Proteins co-purifying with V5-tagged macrophage scavenger receptor 1 from interferon-treated human A549 cells

Macrophage scavenger receptor 1 (MSR1, also SR-A) is a trimeric transmembrane receptor whose extracellular region contains a collagen-like domain. V5-tagged MSR1 was induced with doxycycline in human A549 cells and treated with interferon-alpha (500 U/ml, 16 h). It was then pulled down with anti-V5 beads and compared with a V5-EGFP control pull-down.

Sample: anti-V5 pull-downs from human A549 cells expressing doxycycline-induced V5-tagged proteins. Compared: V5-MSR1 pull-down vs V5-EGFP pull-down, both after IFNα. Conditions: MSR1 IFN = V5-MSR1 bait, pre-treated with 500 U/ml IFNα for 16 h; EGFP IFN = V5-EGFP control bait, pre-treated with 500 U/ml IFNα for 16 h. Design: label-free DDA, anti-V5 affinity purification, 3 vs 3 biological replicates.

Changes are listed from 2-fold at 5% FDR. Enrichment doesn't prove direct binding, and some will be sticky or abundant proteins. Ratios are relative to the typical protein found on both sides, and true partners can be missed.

Of 241 proteins tested, 41 were enriched.

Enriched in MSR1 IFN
  PLOD1 | 1700×, 3/3 agree
  HSPA5 | 5.5×, 3/3 agree
  SLC25A5 | 4.9×, 3/3 agree
  HSPD1 | 4.2×, 3/3 agree
  HNRNPH1 | 3.5×, 3/3 agree

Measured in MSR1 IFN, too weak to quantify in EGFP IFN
  MSR1 | 3/3 replicates
  PLOD3 | 3/3 replicates
  COLGALT1 | 3/3 replicates
  PLOD2 | 3/3 replicates
  MVP | 3/3 replicates
  ARHGEF18 | 3/3 replicates
  CANX | 3/3 replicates
  P4HB | 3/3 replicates
  SLC25A3 | 3/3 replicates
  NDUFB10 | 3/3 replicates
  C1QBP | 3/3 replicates
  P4HA1 | 3/3 replicates
  TMEM33 | 3/3 replicates
  TGM2 | 3/3 replicates
  RPN1 | 3/3 replicates
  SFPQ | 3/3 replicates
  ATP5PO | 3/3 replicates
  IKBIP | 3/3 replicates
  MGST1 | 3/3 replicates
  SLC25A6 | 3/3 replicates
  SLC25A1 | 3/3 replicates
  RDH14 | 3/3 replicates
  DHRS3 | 3/3 replicates
  RAB5C | 3/3 replicates
  SCCPDH | 3/3 replicates
  PARP4 | 3/3 replicates
  ELOVL1 | 3/3 replicates
  SEC61A1 | 3/3 replicates
  HLA-A | 3/3 replicates
  ACSL3 | 3/3 replicates
  DDOST | 3/3 replicates
  SEC63 | 3/3 replicates
  IMPDH2 | 3/3 replicates
  PRPF38B | 3/3 replicates
  UQCRFS1/UQCRFS1P1 | 3/3 replicates
  FN1 | 3/3 replicates

The strongest partners are the enzymes that modify collagen in the endoplasmic reticulum: lysyl hydroxylases PLOD1–3, the galactosyltransferase COLGALT1, prolyl 4-hydroxylase P4HA1 and its partner P4HB. This fits processing of the receptor's own collagen-like domain. ER chaperones such as BiP and calnexin, along with some mitochondrial proteins, also co-purify.